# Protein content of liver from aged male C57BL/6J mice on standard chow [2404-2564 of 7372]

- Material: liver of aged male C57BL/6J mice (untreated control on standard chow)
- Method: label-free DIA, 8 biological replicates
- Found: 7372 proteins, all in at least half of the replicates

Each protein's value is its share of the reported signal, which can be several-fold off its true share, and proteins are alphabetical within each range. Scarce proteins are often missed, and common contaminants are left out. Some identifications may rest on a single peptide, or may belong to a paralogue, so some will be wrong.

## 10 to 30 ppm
{"Gene name": "Acnat2", "Protein name": "Acyl-coenzyme A amino acid N-acyltransferase 2"}
{"Gene name": "Acot3", "Protein name": "Acyl-coenzyme A thioesterase 3"}
{"Gene name": "Acox3", "Protein name": "Peroxisomal acyl-coenzyme A oxidase 3"}
{"Gene name": "Acss3", "Protein name": "Acyl-CoA synthetase short-chain family member 3, mitochondrial"}
{"Gene name": "Afg3l1", "Protein name": "Mitochondrial inner membrane m-AAA protease component AFG3L1"}
{"Gene name": "Ahcyl1", "Protein name": "S-adenosylhomocysteine hydrolase-like protein 1"}
{"Gene name": "Ahcyl2/Ahcyl1", "Protein name": "Putative adenosylhomocysteinase 3"}
{"Gene name": "Ank3", "Protein name": "Ankyrin-3"}
{"Gene name": "Ap3b1", "Protein name": "AP-3 complex subunit beta-1"}
{"Gene name": "Ap3s1", "Protein name": "AP-3 complex subunit sigma-1"}
{"Gene name": "Aqp8", "Protein name": "Aquaporin-8"}
{"Gene name": "Arhgef1", "Protein name": "Rho guanine nucleotide exchange factor 1"}
{"Gene name": "Arpin", "Protein name": "Arpin"}
{"Gene name": "Atp2b1/Atp2b4", "Protein name": "Plasma membrane calcium-transporting ATPase 1"}
{"Gene name": "Atxn2l", "Protein name": "Ataxin-2-like protein"}
{"Gene name": "Bclaf1", "Protein name": "Bcl-2-associated transcription factor 1"}
{"Gene name": "Bicra", "Protein name": "BRD4-interacting chromatin-remodeling complex-associated protein"}
{"Gene name": "Bola2", "Protein name": "BolA-like protein 2"}
{"Gene name": "Bst2", "Protein name": "Bone marrow stromal antigen 2"}
{"Gene name": "C2cd2", "Protein name": "C2 domain-containing protein 2"}
{"Gene name": "Ca8", "Protein name": "Carbonic anhydrase-related protein"}
{"Gene name": "Cavin2", "Protein name": "Caveolae-associated protein 2"}
{"Gene name": "Ccdc124", "Protein name": "Coiled-coil domain-containing protein 124"}
{"Gene name": "Cd68", "Protein name": "Macrosialin"}
{"Gene name": "Cdkn2aip", "Protein name": "CDKN2A-interacting protein"}
{"Gene name": "Cfb", "Protein name": "Complement factor B"}
{"Gene name": "Cnpy3", "Protein name": "Protein canopy homolog 3"}
{"Gene name": "Cnrip1", "Protein name": "CB1 cannabinoid receptor-interacting protein 1"}
{"Gene name": "Cog3", "Protein name": "Conserved oligomeric Golgi complex subunit 3"}
{"Gene name": "Col1a2", "Protein name": "Collagen alpha-2(I) chain"}
{"Gene name": "Csnk2b", "Protein name": "Casein kinase II subunit beta"}
{"Gene name": "Cul1", "Protein name": "Cullin-1"}
{"Gene name": "Cul4a", "Protein name": "Cullin-4A"}
{"Gene name": "Dctn1", "Protein name": "Dynactin subunit 1"}
{"Gene name": "Diablo", "Protein name": "Diablo IAP-binding mitochondrial protein"}
{"Gene name": "Dnajb6/Dnajb2", "Protein name": "DnaJ homolog subfamily B member 6"}
{"Gene name": "Dnajc1", "Protein name": "DnaJ homolog subfamily C member 1"}
{"Gene name": "Dnajc19", "Protein name": "Mitochondrial import inner membrane translocase subunit TIM14"}
{"Gene name": "Drg1", "Protein name": "Developmentally-regulated GTP-binding protein 1"}
{"Gene name": "Eea1", "Protein name": "Early endosome antigen 1"}
{"Gene name": "Efl1", "Protein name": "Elongation factor-like GTPase 1"}
{"Gene name": "Eif2b5", "Protein name": "Translation initiation factor eIF2B subunit epsilon"}
{"Gene name": "Enpp1", "Protein name": "Ectonucleotide pyrophosphatase/phosphodiesterase family member 1"}
{"Gene name": "Epn1", "Protein name": "Epsin-1"}
{"Gene name": "Ermp1", "Protein name": "Endoplasmic reticulum metallopeptidase 1"}
{"Gene name": "Exoc4", "Protein name": "Exocyst complex component 4"}
{"Gene name": "F11r", "Protein name": "Junctional adhesion molecule A"}
{"Gene name": "Fermt3", "Protein name": "Fermitin family homolog 3"}
{"Gene name": "Fhl1", "Protein name": "Four and a half LIM domains protein 1"}
{"Gene name": "Fmo2", "Protein name": "Dimethylaniline monooxygenase [N-oxide-forming] 2"}
{"Gene name": "Gak", "Protein name": "Cyclin-G-associated kinase"}
{"Gene name": "Galk2", "Protein name": "N-acetylgalactosamine kinase"}
{"Gene name": "Galns", "Protein name": "N-acetylgalactosamine-6-sulfatase"}
{"Gene name": "Gnaq", "Protein name": "Guanine nucleotide-binding protein G(q) subunit alpha"}
{"Gene name": "Gpld1", "Protein name": "Phosphatidylinositol-glycan-specific phospholipase D"}
{"Gene name": "Hamp", "Protein name": "Hepcidin"}
{"Gene name": "Hectd3", "Protein name": "E3 ubiquitin-protein ligase HECTD3"}
{"Gene name": "Hmgb2", "Protein name": "High mobility group protein B2"}
{"Gene name": "Hnrnpul1", "Protein name": "Heterogeneous nuclear ribonucleoprotein U-like protein 1"}
{"Gene name": "Iba57", "Protein name": "Iron-sulfur cluster assembly factor IBA57, mitochondrial"}
{"Gene name": "Idnk", "Protein name": "Probable gluconokinase"}
{"Gene name": "Ier3ip1", "Protein name": "Immediate early response 3-interacting protein 1"}
{"Gene name": "Ighg1", "Protein name": "Ig gamma-1 chain C region secreted form"}
{"Gene name": "Ilf2", "Protein name": "Interleukin enhancer-binding factor 2"}
{"Gene name": "Isca2", "Protein name": "Iron-sulfur cluster assembly 2 homolog, mitochondrial"}
{"Gene name": "Itga1", "Protein name": "Integrin alpha-1"}
{"Gene name": "Itga5", "Protein name": "Integrin alpha-5"}
{"Gene name": "Lin7a", "Protein name": "Protein lin-7 homolog A"}
{"Gene name": "Lrrfip1/Lrrfip2", "Protein name": "Leucine-rich repeat flightless-interacting protein 1"}
{"Gene name": "Lsm12", "Protein name": "Protein LSM12"}
{"Gene name": "Lsm7", "Protein name": "U6 snRNA-associated Sm-like protein LSm7"}
{"Gene name": "Lsm8", "Protein name": "U6 snRNA-associated Sm-like protein LSm8"}
{"Gene name": "Lyrm4", "Protein name": "LYR motif-containing protein 4"}
{"Gene name": "Metap2", "Protein name": "Methionine aminopeptidase 2"}
{"Gene name": "Mrpl13", "Protein name": "Large ribosomal subunit protein uL13m"}
{"Gene name": "Mrpl14", "Protein name": "Large ribosomal subunit protein uL14m"}
{"Gene name": "Mrps10", "Protein name": "Small ribosomal subunit protein uS10m"}
{"Gene name": "Mrps16", "Protein name": "Small ribosomal subunit protein bS16m"}
{"Gene name": "Mrps2", "Protein name": "Small ribosomal subunit protein uS2m"}
{"Gene name": "Mrps21", "Protein name": "Small ribosomal subunit protein bS21m"}
{"Gene name": "Mrps27", "Protein name": "Small ribosomal subunit protein mS27"}
{"Gene name": "Mrps30", "Protein name": "Large ribosomal subunit protein mL65"}
{"Gene name": "Mrps7", "Protein name": "Small ribosomal subunit protein uS7m"}
{"Gene name": "Mthfs", "Protein name": "5-formyltetrahydrofolate cyclo-ligase"}
{"Gene name": "Myh1", "Protein name": "Myosin-1"}
{"Gene name": "Myh4/Myh1", "Protein name": "Myosin-4"}
{"Gene name": "Nae1", "Protein name": "NEDD8-activating enzyme E1 regulatory subunit"}
{"Gene name": "Nat8f5", "Protein name": "Probable N-acetyltransferase family 8 member 5"}
{"Gene name": "Ncstn", "Protein name": "Nicastrin"}
{"Gene name": "Ndufaf4", "Protein name": "NADH dehydrogenase [ubiquinone] 1 alpha subcomplex assembly factor 4"}
{"Gene name": "Nhlrc3", "Protein name": "NHL repeat-containing protein 3"}
{"Gene name": "Nop10", "Protein name": "H/ACA ribonucleoprotein complex subunit 3"}
{"Gene name": "Pabpn1", "Protein name": "Polyadenylate-binding protein 2"}
{"Gene name": "Pak2", "Protein name": "Serine/threonine-protein kinase PAK 2"}
{"Gene name": "Palmd", "Protein name": "Palmdelphin"}
{"Gene name": "Pcmtd1", "Protein name": "Protein-L-isoaspartate O-methyltransferase domain-containing protein 1"}
{"Gene name": "Pex1", "Protein name": "Peroxisomal ATPase PEX1"}
{"Gene name": "Pf4", "Protein name": "Platelet factor 4"}
{"Gene name": "Pik3cg", "Protein name": "Phosphatidylinositol 4,5-bisphosphate 3-kinase catalytic subunit gamma isoform"}
{"Gene name": "Pin4", "Protein name": "Peptidyl-prolyl cis-trans isomerase NIMA-interacting 4"}
{"Gene name": "Pld4", "Protein name": "5'-3' exonuclease PLD4"}
{"Gene name": "Plvap/Hnrnpm", "Protein name": "Plasmalemma vesicle-associated protein"}
{"Gene name": "Pon2", "Protein name": "Serum paraoxonase/arylesterase 2"}
{"Gene name": "Ppox", "Protein name": "Protoporphyrinogen oxidase"}
{"Gene name": "Ppp2r2a/Ppp2r2c", "Protein name": "Serine/threonine-protein phosphatase 2A 55 kDa regulatory subunit B alpha isoform"}
{"Gene name": "Prkaca/Prkacb", "Protein name": "cAMP-dependent protein kinase catalytic subunit alpha"}
{"Gene name": "Prxl2b", "Protein name": "Prostamide/prostaglandin F synthase"}
{"Gene name": "Psme4", "Protein name": "Proteasome activator complex subunit 4"}
{"Gene name": "Ptpmt1", "Protein name": "Phosphatidylglycerophosphatase and protein-tyrosine phosphatase 1"}
{"Gene name": "Ptpn11", "Protein name": "Tyrosine-protein phosphatase non-receptor type 11"}
{"Gene name": "Rab29/Rab32", "Protein name": "Ras-related protein Rab-7L1"}
{"Gene name": "Rab4a/Rab4b", "Protein name": "Ras-related protein Rab-4A"}
{"Gene name": "Rac2", "Protein name": "Ras-related C3 botulinum toxin substrate 2"}
{"Gene name": "Rala/Ralb", "Protein name": "Ras-related protein Ral-A"}
{"Gene name": "Raly", "Protein name": "RNA-binding protein Raly"}
{"Gene name": "Rbms1", "Protein name": "RNA-binding motif, single-stranded-interacting protein 1"}
{"Gene name": "Rbpms2", "Protein name": "RNA-binding protein with multiple splicing 2"}
{"Gene name": "Rbx1", "Protein name": "E3 ubiquitin-protein ligase RBX1"}
{"Gene name": "Reep5", "Protein name": "Receptor expression-enhancing protein 5"}
{"Gene name": "Retreg3", "Protein name": "Reticulophagy regulator 3"}
{"Gene name": "Rhob/Rhoc/Rhoa", "Protein name": "Rho-related GTP-binding protein RhoB"}
{"Gene name": "Rhot2", "Protein name": "Mitochondrial Rho GTPase 2"}
{"Gene name": "Rnf114", "Protein name": "E3 ubiquitin-protein ligase RNF114"}
{"Gene name": "Rprd1b", "Protein name": "Regulation of nuclear pre-mRNA domain-containing protein 1B"}
{"Gene name": "Sc5d", "Protein name": "Lathosterol oxidase"}
{"Gene name": "Sco1", "Protein name": "Protein SCO1 homolog, mitochondrial"}
{"Gene name": "Sec16b", "Protein name": "Protein transport protein Sec16B"}
{"Gene name": "Sec62", "Protein name": "Translocation protein SEC62"}
{"Gene name": "Selenof", "Protein name": "Selenoprotein F"}
{"Gene name": "Septin10", "Protein name": "Septin-10"}
{"Gene name": "Serpind1", "Protein name": "Heparin cofactor 2"}
{"Gene name": "Sf3a3", "Protein name": "Splicing factor 3A subunit 3"}
{"Gene name": "Sirt2", "Protein name": "NAD-dependent protein deacetylase sirtuin-2"}
{"Gene name": "Slc16a7", "Protein name": "Monocarboxylate transporter 2"}
{"Gene name": "Slc33a1", "Protein name": "Acetyl-coenzyme A transporter 1"}
{"Gene name": "Slc7a2", "Protein name": "Cationic amino acid transporter 2"}
{"Gene name": "Slco2b1", "Protein name": "Solute carrier organic anion transporter family member 2B1"}
{"Gene name": "Smc3", "Protein name": "Structural maintenance of chromosomes protein 3"}
{"Gene name": "Snx12", "Protein name": "Sorting nexin-12"}
{"Gene name": "Sorbs3", "Protein name": "Vinexin"}
{"Gene name": "Sphk2", "Protein name": "Sphingosine kinase 2"}
{"Gene name": "Sqstm1", "Protein name": "Sequestosome-1"}
{"Gene name": "Stat5a/Stat5b", "Protein name": "Signal transducer and activator of transcription 5A"}
{"Gene name": "Stau1", "Protein name": "Double-stranded RNA-binding protein Staufen homolog 1"}
{"Gene name": "Tango2", "Protein name": "Transport and Golgi organization 2 homolog"}
{"Gene name": "Tlcd1", "Protein name": "TLC domain-containing protein 1"}
{"Gene name": "Tln2", "Protein name": "Talin-2"}
{"Gene name": "Tmem160", "Protein name": "Transmembrane protein 160"}
{"Gene name": "Tmsb4x/Tmsb10", "Protein name": "Thymosin beta-4"}
{"Gene name": "Tnks1bp1", "Protein name": "182 kDa tankyrase-1-binding protein"}
{"Gene name": "Trabd", "Protein name": "TraB domain-containing protein"}
{"Gene name": "U2surp", "Protein name": "U2 snRNP-associated SURP motif-containing protein"}
{"Gene name": "Uba5", "Protein name": "Ubiquitin-like modifier-activating enzyme 5"}
{"Gene name": "Ube2h", "Protein name": "Ubiquitin-conjugating enzyme E2 H"}
{"Gene name": "Ube2r2", "Protein name": "Ubiquitin-conjugating enzyme E2 R2"}
{"Gene name": "Usp4", "Protein name": "Ubiquitin carboxyl-terminal hydrolase 4"}
{"Gene name": "Vps36", "Protein name": "Vacuolar protein-sorting-associated protein 36"}
{"Gene name": "Wdr33", "Protein name": "pre-mRNA 3' end processing protein WDR33"}
{"Gene name": "Yif1b", "Protein name": "Protein YIF1B"}
{"Gene name": "Zc3h15", "Protein name": "Zinc finger CCCH domain-containing protein 15"}
{"Gene name": "Zc3hav1", "Protein name": "Zinc finger CCCH-type antiviral protein 1"}